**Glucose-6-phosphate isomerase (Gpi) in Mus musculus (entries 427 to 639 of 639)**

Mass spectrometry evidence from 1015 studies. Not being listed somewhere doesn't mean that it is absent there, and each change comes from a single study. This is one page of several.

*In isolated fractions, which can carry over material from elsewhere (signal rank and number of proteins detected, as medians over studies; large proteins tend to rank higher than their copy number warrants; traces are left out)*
• SCLC cells, extracellular vesicles  no. 100 of 2300 (1 study)
• cortical neurons, membranes  no. 96 of 1900 (1 study)
• Melan-A cells, extracellular vesicles  no. 65 of 830 (1 study)
• hippocampus, synaptosomes  no. 140 of 3900 (6 studies, 84 to 440)
• MC38 cells, culture medium  no. 97 of 1800 (1 study)
• brain, extracellular vesicles  no. 96 of 1700 (4 studies, 62 to 170)
• mesothelial cells, cytosol  no. 150 of 4200 (1 study)
• 8661 pancreatic cancer cells, culture medium  no. 120 of 2600 (1 study)
• brain endothelial cells, culture medium  no. 110 of 2000 (1 study)
• cerebral cortex, synaptoneurosomes  no. 200 of 5500 (2 studies, 150 to 250)
• C2C12 cells, cytoplasm  no. 230 of 6900 (1 study)
• mast cell intracellular traps, secretome  no. 58 of 440 (1 study)
• liver, cytoplasm  no. 230 of 6600 (1 study)
• T-cell blasts, T-cell immunological synaptosomes  no. 160 of 3300 (1 study)
• Renca cells, extracellular vesicles  no. 83 of 840 (1 study)
• brain, amyloid plaques  no. 71 of 610 (1 study)
• T-cell blasts, exosomes  no. 160 of 3100 (1 study)
• embryonic stem cells, cytosol  no. 170 of 3300 (1 study)
• retina, membranes  no. 190 of 4200 (1 study)
• hepatic stellate cells, cytosol  no. 170 of 3100 (1 study)
• skeletal muscle, myofibrillar fraction  no. 100 of 1100 (1 study)
• mast cells, secretome  no. 58 of 340 (1 study)
• intestinal organoids, mitochondria  no. 170 of 2700 (1 study)
• bone marrow, membranes  no. 310 of 8500 (1 study)
• lung, insoluble fraction  no. 150 of 2000 (1 study)
• forebrain, integral membranes  no. 150 of 1900 (1 study)
• bronchoalveolar lavage fluid, extracellular vesicles  no. 52 of 220 (1 study)
• brain, myelin  no. 90 of 640 (5 studies, 53 to 270)
• embryonic fibroblasts, membranes  no. 220 of 3700 (1 study)
• cytotoxic T cells, culture medium  no. 120 of 1000 (1 study)
• heart, membranes  no. 230 of 3800 (2 studies, 180 to 280)
• hippocampus, senile plaques  no. 60 of 250 (1 study)
• C2C12 myotubes, culture medium  no. 130 of 1200 (1 study)
• triceps brachii muscle, myofibrillar fraction  no. 82 of 460 (1 study)
• bone marrow-derived macrophages, extracellular vesicles  no. 120 of 830 (1 study)
• fibroblasts, culture medium  no. 180 of 1900 (2 studies, 91 to 270)
• primary hepatocytes, culture medium  no. 230 of 2900 (1 study)
• spinal cord, insoluble fraction  no. 260 of 3800 (1 study)
• skeletal muscle, integral membranes  no. 140 of 1100 (1 study)
• cultured cancer cell lines, extracellular vesicles  no. 160 of 1400 (1 study)
• 4T1 cells, extracellular vesicles  no. 150 of 1100 (1 study)
• striatum, extracellular vesicles  no. 130 of 790 (1 study)
• striatum, synaptic membranes  no. 230 of 2700 (2 studies, 220 to 240)
• embryonic fibroblasts, culture medium  no. 220 of 2300 (2 studies, 83 to 350)
• lung, nuclear extract  no. 400 of 7400 (1 study)
• cytotoxic T cells, extracellular vesicles  no. 160 of 1100 (2 studies, 59 to 260)
• kidney, nuclear extract  no. 420 of 7200 (1 study)
• pancreas, soluble fraction  no. 320 of 4000 (1 study)
• hippocampus, plaque penumbra 1  no. 95 of 360 (1 study)
• brain, ribosomes  no. 96 of 340 (1 study)
• cerebral cortex, synaptic fraction  no. 220 of 1700 (1 study)
• liver, nuclear extract  no. 440 of 6500 (1 study)
• striatum, synaptic mitochondria  no. 180 of 1000 (1 study)
• reprogrammed hepatocytes, culture medium  no. 230 of 1700 (1 study)
• urinary bladder, integral membranes  no. 250 of 1800 (1 study)
• Neuro-2a cells, soluble fraction  no. 210 of 1300 (1 study)
• hippocampus, plaque penumbra 2  no. 120 of 440 (1 study)
• brain, membranes  no. 360 of 3700 (4 studies, 48 to 520)
• skeletal muscle, insoluble fraction  no. 260 of 1800 (1 study)
• dermal microvascular endothelial cells, extracellular vesicles  no. 360 of 3300 (1 study)
• HCA1 hepatocellular carcinoma cells, extracellular vesicles  no. 150 of 560 (1 study)
• dermal fibroblasts, culture medium  no. 220 of 1200 (2 studies, 110 to 320)
• dental epithelium, cytoplasm  no. 190 of 790 (1 study)
• testis, 80S ribosomes  no. 260 of 1400 (1 study)
• brown adipose tissue, mitochondria  no. 360 of 2700 (2 studies, 280 to 440)
• liver, membranes  no. 420 of 3500 (1 study)
• frontal cortex, synaptosomes  no. 390 of 3000 (1 study)
• kidney, extracted fraction  no. 350 of 2300 (1 study)
• brain, peptide fraction (molecular weight cut-off filtrate)  no. 190 of 680 (1 study)
• lung, integral membranes  no. 350 of 2200 (1 study)
• stem cells, chromatin  no. 500 of 4300 (1 study)
• cerebral cortex, synaptic membranes  no. 260 of 1100 (1 study)
• 3T3-J2 fibroblasts, culture medium  no. 260 of 1100 (1 study)
• B16-F10 cells, extracellular vesicles  no. 290 of 1300 (1 study)
• E0771 LM2 cells, plasma membrane  no. 460 of 3300 (1 study)
• MC3T3-E1 cells, matrix vesicles  no. 340 of 1600 (1 study)
• iKras PDAC cells, OOPS organic phase  no. 460 of 2600 (1 study)
• primary hepatocytes, insoluble fraction  no. 420 of 2200 (1 study)
• placenta, extracellular vesicles  no. 320 of 1200 (1 study)
• spleen, integral membranes  no. 450 of 2200 (1 study)
• cerebellum, synaptic membranes  no. 520 of 3000 (1 study)
• brain, nucleus  no. 540 of 3100 (1 study)
• prefrontal cortex, synaptic membranes  no. 560 of 3100 (1 study)
• lung, extracellular vesicles  no. 590 of 2600 (1 study)
• embryonic stem cells, nucleus  no. 950 of 5400 (2 studies, 250 to 1700)
• heart, mitochondria  no. 660 of 2500 (2 studies, 600 to 730)
• brain endothelial cells, extracellular vesicles  no. 940 of 4900 (1 study)
• hippocampus, synaptic membranes  no. 730 of 2900 (1 study)
• J774 macrophages, light membranes  no. 920 of 3100 (1 study)
• small intestinal epithelial cells, membranes  no. 1600 of 6400 (1 study)
• embryonic stem cells, chromatin  no. 2100 of 7900 (1 study)

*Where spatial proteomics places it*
• cytosol  E14TG2a cells, RAW264.7 cells

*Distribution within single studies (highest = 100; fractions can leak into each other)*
• skeletal muscle 100, telencephalon 59, heart 51, cerebellum 49, down to lung 37
• brain 100, kidney 57, liver 54
• 4-cell embryo 100, 8-cell embryo 93, late 2-cell embryo 89, morula 87, down to blastocyst 41
• skeletal muscle 100, muscle-tendon junction 84, tendon 42
• cultured microglia 100, BV-2 cells 79, microglia 32
• brain 100, kidney 57, liver 38
• skeletal muscle 100, heart 42, brain 28, bone marrow 21, down to liver 5
• dorsal spinal cord 100, paw skin 76, sciatic nerve 62, dorsal root ganglion 48
• fractions of neural stem cells: cytosol 100, whole 48, nucleus 5
• fractions of 4T1 cells: motile vesicles 100, large extracellular vesicles 68, 2800 g pellet 57, blebbisomes 42, down to small extracellular vesicles 26

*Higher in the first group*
• TLR9 ligand added vs none, in wild-type B cells stimulated with anti-IgM and anti-CD40 — splenic CD23+ B cells from mice, purified and stimulated in vitro — 1.4× (n=4)
• TLR9 ligand added vs none, in Rock1 knockout B cells stimulated with anti-IgM and anti-CD40 — splenic CD23+ B cells from mice, purified and stimulated in vitro — 1.4× (n=4)
• anti-IgM + anti-CD40 (40 h) vs naive — B cells purified from lymph nodes of adult C57BL/6 mice — 1.7× (n=3)
• anti-IgM + anti-CD40 + IL-4 (40 h) vs naive — B cells purified from lymph nodes of adult C57BL/6 mice — 1.8× (n=3)
• anti-IgM + IL-4 (40 h) vs naive — B cells purified from lymph nodes of adult C57BL/6 mice — 1.8× (n=3)
• 5 days after Trypanosoma brucei brucei infection vs before infection, in control Black mice — blood plasma of C57BL/6 (Black) mice — 4.1× (n=4)
• 5 days after Trypanosoma brucei brucei infection vs before infection, in haptoglobin-knockout mice — blood plasma of haptoglobin-knockout mice — 2.9× (n=4)
• 12 days after Trypanosoma brucei brucei infection vs before infection, in haptoglobin-knockout mice — blood plasma of haptoglobin-knockout mice — 1.8× (n=3)
• 4 weeks vs 1 week of age — brain of C57BL/6J mice — 2.8× (n=9)
• carbon black (162 µg, day 3) vs vehicle control — bronchoalveolar lavage fluid of mice after intratracheal instillation — 2.6× (n=3)
• LPS (48 h) vs unchallenged, wild type mice — bronchoalveolar lavage fluid of mice — 2.9×
• LPS (48 h) vs unchallenged, mannose receptor knockout mice — bronchoalveolar lavage fluid of mice — 3.1×
• day 3 vs day 0 of reprogramming, wild-type — mouse embryonic fibroblasts and early iPSC colonies during reprogramming with Yamanaka factors — 2.4× (n=3)
• day 3 vs day 0 of reprogramming, CYLD-deficient — mouse embryonic fibroblasts and early iPSC colonies during reprogramming with Yamanaka factors — 1.5× (n=3)
• Dmxl1 and Dmxl2 double knockout vs control sgRNA — conditioned Opti-MEM medium (secretome) of doxycycline-induced Cas9 mouse embryonic fibroblasts — 1.8× (n=5)
• hypoxia (2% O2, 48 h) vs normoxia (20% O2) — mouse E14 embryonic stem cells cultured without feeders — 1.5× (n=2)
• hypoxia (2% O2, 7 days) vs normoxia (20% O2) — mouse E14 embryonic stem cells cultured without feeders — 1.7× (n=2)
• 96 h vs 0 h — mouse embryonic stem cell-derived gastruloids — 1.6× (n=3)
• medium from Atg7 knockout adipocytes vs medium from wild type adipocytes, both on high-fat diet — medium conditioned for 24 h by gonadal white adipose tissue adipocytes from high-fat-diet-fed mice — 1.7× (n=4)
• heterozygous Chchd10 mutant knock-in vs wild type — heart tissue of mice — 1.6× (n=4)
• day 4 neutrophils vs day 0 progenitors, control cells — neutrophils differentiated from mouse Hoxb8 cells for 4 days vs mouse Hoxb8 cell-derived progenitors, before differentiation — 4.1× (n=3)
• differentiated enterocyte-like state (Wnt inhibition with IWP-2) vs crypt-like state (Wnt stimulation with CHIR99021) — mini-gut organoids grown from mouse Lgr5+ intestinal stem cells in Matrigel — 1.9× (n=3)
• differentiated enterocyte-like state (Wnt inhibition with IWP-2) vs crypt-like state (Wnt stimulation with CHIR99021) — culture medium of mini-gut organoids grown from mouse Lgr5+ intestinal stem cells — 2.4× (n=2)
• differentiated (Wnt inhibition, IWP-2) vs crypt-like (Wnt stimulation, CHIR99021) — mini-gut organoids grown in Matrigel from mouse Lgr5+ intestinal stem cells — 1.9× (n=3)
• 4 weeks vs 1 week of age — kidney of C57BL/6J mice — 1.7× (n=10)
• postnatal day 1 vs embryonic day 15.5, wild type — whole lenses of postnatal day 1 C57BL/6J mice vs whole lenses of embryonic day 15.5 C57BL/6J mice — 1.4× (n=3)
• DEN-induced tumor vs nontumor tissue of DEN-treated mice — mitochondria isolated from liver of adult C3H/HeJ mice — 1.6× (n=9)
• Apc/Smad4 intestinal cancer cachexia vs wild-type littermates, females — liver of C57BL/6N-background mice — 1.9× (n=2)
• Apc/Smad4 intestinal cancer cachexia vs wild-type littermates, males — liver of C57BL/6N-background mice — 1.5× (n=2)
• hepatocyte-specific Atg7 knockout vs control — cytoplasmic fraction of livers from 3-month-old C57BL/6 mice — 1.8×
• 450 mOsm/l medium vs 350 mOsm/l control, both at 37 °C — quiescent primary lung fibroblasts from mice, grown to confluence in culture — 1.3× (n=2)
• IgE, IL-4 and IL-33 vs untreated — cultured primary mouse mast cells — 1.5× (n=4)
• day 21 vs day 7 of osteogenic differentiation — matrix vesicles isolated from extracellular matrix of MC3T3-E1 mouse osteoblast cultures — 2.4× (n=3)
• APP NL-G-F knock-in vs wild type, 12 months old — CD11b-positive microglia isolated from cerebrum of mice — 1.8× (n=3)
• lean-mouse adipocyte EVs (ultracentrifugation) vs vehicle — SILAC heavy-labelled mouse MIN6 insulinoma cells — 1.6× (n=4)
• obese-mouse adipocyte EVs (ultracentrifugation) vs vehicle — SILAC heavy-labelled mouse MIN6 insulinoma cells — 1.5× (n=4)
• monocytic MDSC vs TAM — purified monocytic myeloid-derived suppressor cells differentiated ex vivo from bone marrow of C57BL/6 mice vs ex vivo differentiated bone marrow-derived myeloid cells of C57BL/6 mice cultured in B16F0-MCSF conditioned medium — 3× (n=3)
• Erk1 R84H vs wild-type Erk1, day 3 — NIH3T3 mouse fibroblast stable clones expressing human Erk1 — 1.6× (n=3)
• beta-cell Vps41 knockout vs floxed control — pancreatic islets of female mice — 1.9× (n=3)
• IFN-γ activation vs resting — phagosomes isolated from RAW264.7 mouse macrophages — 9.4× (n=3)
• cold (5 °C) vs thermoneutral (30 °C), 3 weeks — subcutaneous white adipose tissue of male C57BL/6J mice — 2.6× (n=5)
• corneal abrasion (18 h) vs basal, in Pax6+/+ mice — tears of adult female mice — 1.6× (n=5)
• corneal abrasion (18 h) vs basal, in Pax6+/- mutant mice — tears of adult male mice — 3.2× (n=5)

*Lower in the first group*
• high-fat diet vs regular chow diet, 6 months — aorta of Ldlr-deficient mice — 1.6× (n=4)
• blastocyst vs full-grown oocyte — blastocysts from C57BL/6J female x PWK/PhJ male mice, cultured in vitro from 8-cell embryos vs full-grown oocytes of C57BL/6J female mice — 3.4× (n=2)
• Fa2h knockout vs wild type, at 13 months of age — myelin purified from brains of mice — 1.3× (n=3)
• aged vs postnatal day 25 — brain of mice — 4.7× (n=3)
• Zbed6 knockout vs wild type — C2C12 mouse myoblast cells — 1.5×
• unstable plaque vs healthy plaque-free artery — carotid artery and aortic vessel segments of ApoE-/- C57BL/6J mice on a high-fat diet after tandem stenosis surgery — 1.5× (n=8)
• CD3/CD28 activation for 24 h vs non-stimulated, empty vector — primary CD4+ T cells from mice transduced with an empty vector — 1.6× (n=4)
• CD3/CD28 activation for 48 h vs non-stimulated, empty vector — primary CD4+ T cells from mice transduced with an empty vector — 1.5× (n=4)
• NAE1 knockout vs wild type — activated CD8+ T cells from mice — 1.6× (n=4)
• neonatal vs normal-hearing adult — cochleae of male BALB/c mice vs cochleae of adult male BALB/c mice — 4.7× (n=3)
• wild-type C. rodentium-attached cells (6 dpi) vs uninfected — EpCAM+ colonic epithelial cells sorted from distal colon of C57BL/6 mice — 2.4× (n=3)
• CRM12 C. rodentium-attached cells (6 dpi) vs uninfected — EpCAM+ colonic epithelial cells sorted from distal colon of C57BL/6 mice — 2.5× (n=3)
• C. rodentium-attached vs non-attached cells, CRM12 infection at 6 dpi — EpCAM+ colonic epithelial cells sorted from distal colon of C57BL/6 mice — 1.4× (n=3)
• CYLD-deficient vs wild-type, day 3 of reprogramming — mouse embryonic fibroblasts and early iPSC colonies during reprogramming with Yamanaka factors — 2.6× (n=3)
• CYLD-deficient vs wild-type, day 4 of reprogramming — mouse embryonic fibroblasts and early iPSC colonies during reprogramming with Yamanaka factors — 3.4× (n=3)
• epiblast-like stem cells (72 h) vs 2iL ground state — mouse E14Tg2a embryonic stem cells — 1.5× (n=3)
• 2iL to serum/LIF for 3 days vs 2iL — mouse E14Tg2a embryonic stem cells — 1.6× (n=3)
• NOD vs B6 strain background — mouse embryonic stem cell lines cultured in 2i medium without feeders — 1.5× (n=9)
• COX10 knockout vs wild type — gastrocnemius muscle of adult male mice — 2× (n=3)
• wild-type Citrobacter rodentium infection vs uninfected — intestinal epithelial cells isolated from the colon of mice — 1.4× (n=2)
• unilateral ureteral obstruction vs sham operation — kidney of adult mice — 1.6× (n=5)
• AML1-ETO-driven vs MLL-AF9-driven leukemia — leukemia stem cell-enriched GFP+Kit+ bone marrow cells from mice transplanted with LSK cells transduced with an oncogene — 2.4× (n=4)
• p62 T352A knock-in vs p62 wild type, both with hepatocyte Atg7 knockout — cytoplasmic fraction of livers from 3-month-old C57BL/6 mice — 2.2×
• high-fat diet vs low-fat diet — liver of mice — 2× (n=5)
• 32 °C vs 37 °C, both in 350 mOsm/l medium — quiescent primary lung fibroblasts from mice, grown to confluence in culture — 1.4× (n=2)
• 4F mini-oocytes (day 21) vs in vivo fully grown oocytes — oocyte-like cells (mini-oocytes) induced in culture from mouse embryonic stem cells vs fully grown oocytes collected from ovaries of mice — 1.6× (n=3)
• Pkp2 conditional knockout vs control — right ventricle of mice — 1.4× (n=5)
• zygotene vs leptotene spermatocytes — sorted male germ cells from mouse testis — 1.6× (n=3)
• smooth muscle-specific LRP1 knockout vs wild type — superior mesenteric artery of 14-week-old mice — 2.2× (n=4)
• Mov10l1 conditional knockout vs littermate control — testes of adult mice — 2.3× (n=5)

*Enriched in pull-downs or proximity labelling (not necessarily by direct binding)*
• TurboID-expressing cells vs untransduced cells, both with biotin and PBS — streptavidin pull-downs of biotinylated proteins from BV-2 mouse microglia expressing TurboID alone vs streptavidin pull-downs of biotinylated proteins from untransduced BV-2 mouse microglia — 3.3× (n=3)
• PI(4,5)P2 beads vs control beads — PIP-bead pull-downs from mouse CD4+ T cells — quantified only in PI(4,5)P2 (n=2)
• light irradiation (100 mA) vs no light — biotin-labeled proteins enriched from mouse cerebellum after in vivo photo-proximity labeling with GRID2 nanobody Nb381-DBF and labeling reagent 2 — 3.5× (n=2)
• PROX1 pull-down vs IgG control — chromatin immunoprecipitates from formaldehyde-crosslinked liver of C57BL/6N mice — 4.3× (n=4)
• APEX2-CCNF biotinylation with biotin-phenol vs without biotin-phenol — streptavidin pull-downs from mouse N2a cells stably expressing myc-APEX2-CCNF — 6.4× (n=3)
• B2 SINE 5' fragment RNA pull-down vs biotin-only pull-down — sciatic nerve axoplasm of mice, pulled down with biotinylated RNA — 3.8× (n=3)
• B2 SINE 3' fragment RNA pull-down vs biotin-only pull-down — sciatic nerve axoplasm of mice, pulled down with biotinylated RNA — 3.3× (n=3)

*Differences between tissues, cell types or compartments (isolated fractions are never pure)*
• MoVes vs small EVs — extracellular vesicles from mouse 4T1 breast cancer cells — 4.3× higher (n=3)
• brain capillary fraction vs whole brain lysate — Mus musculus — 4.2× lower (n=4)
• isolated brain endothelial cells vs full brain tissue — Mus musculus — 2.1× lower (n=4)
• GFP-positive interneurons vs GFP-negative cells, both from sham mice — Mus musculus — 1.7× lower (n=6)
• GFP-positive interneurons vs GFP-negative cells, both sham — Mus musculus — 2.2× lower (n=6)
• cTECs vs mTECs — Mus musculus — 1.5× higher (n=3)
• dorsal spinal cord vs dorsal root ganglia — Mus musculus — 2.1× higher (n=6)
• heart vs skeletal muscle — Mus musculus — 1.9× lower (n=4)
• kidney vs liver — Mus musculus ribosomes — quantified only in Kidney (n=4)
• kidney vs brain — Mus musculus — 1.8× lower (n=2)
• kidney vs liver, ZT10 — Mus musculus nuclear extract — 2× higher (n=3)
• abscess vs cortex, 4 days post infection — Mus musculus — 2.2× higher (n=3)
• Lgr5-high cells vs Lgr5-low cells — Mus musculus — 1.7× lower (n=12)
• lobule layer 8 vs lobule layer 1 — hepatocytes sorted by CD73 and E-cadherin from mouse liver — 2.1× higher (n=5)
• liver vs brain — Mus musculus — 1.8× lower (n=2)
• liver vs brain — Mus musculus — 2.7× lower (n=2)
• lung vs liver — Mus musculus membranes — 3.9× lower (n=3)
• lung vs liver, ZT10 — Mus musculus nuclear extract — 2.2× lower (n=3)
• nucleus vs whole cell input — mouse neural stem cells — 9× lower (n=4)
• nucleus vs cytosol — mouse neural stem cells — 19× lower (n=4)
• epithelial cell-enriched fraction vs whole jejunum tissue — Mus musculus — 2× lower (n=9)
• exosomes vs parental cell lysate — Mus musculus T-cell blasts — 1.6× higher (n=3)
• tendon vs central muscle — soleus muscle of mice, dissected into parts — 2.4× lower (n=4)
• tendon vs muscle-tendon junction — soleus muscle of mice, dissected into parts — 2.1× lower (n=4)

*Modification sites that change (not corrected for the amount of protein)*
• K25 ubiquitylation (GlyGly on lysine) (P06745): MuRF1 overexpression vs empty vector control — tibialis anterior muscle of adult C57BL/6 mice electroporated with plasmid — 2.2× higher (n=4)
• S107 and/or T109 phosphorylation (P06745): 32 °C vs 37 °C, both in 350 mOsm/l medium — quiescent primary lung fibroblasts from mice, grown to confluence in culture — 1.7× lower (n=2)
• S237 phosphorylation (P06745): dexamethasone vs untreated, both insulin-stimulated — mouse 3T3-L1 adipocytes differentiated in culture — 2.4× lower (n=4)
• S237 phosphorylation (P06745): TNF vs untreated, both insulin-stimulated — mouse 3T3-L1 adipocytes differentiated in culture — 1.7× lower (n=4)
• S237 phosphorylation (P06745): dexamethasone vs untreated, both unstimulated — mouse 3T3-L1 adipocytes differentiated in culture — 2.6× lower (n=4)
• S237 phosphorylation (P06745): TNF vs untreated, both unstimulated — mouse 3T3-L1 adipocytes differentiated in culture — 2× lower (n=4)